## Oryza sativa Os02g0532500, Germin-like protein 2-4 [Q6ESF0]

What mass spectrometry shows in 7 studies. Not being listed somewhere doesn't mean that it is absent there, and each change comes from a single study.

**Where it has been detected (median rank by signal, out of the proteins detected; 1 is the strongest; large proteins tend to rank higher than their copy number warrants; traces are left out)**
leaf (Oryza sativa with Magnaporthe oryzae) | rank 130 of 2300 (1 study)
leaf | rank 800 of 6200 (5 studies, 320 to 1800)
seedling | rank 890 of 4200 (1 study)
shoot (Oryza sativa with Rhizoctonia solani) | rank 1400 of 4300 (1 study)
shoot | rank 1400 of 4300 (1 study)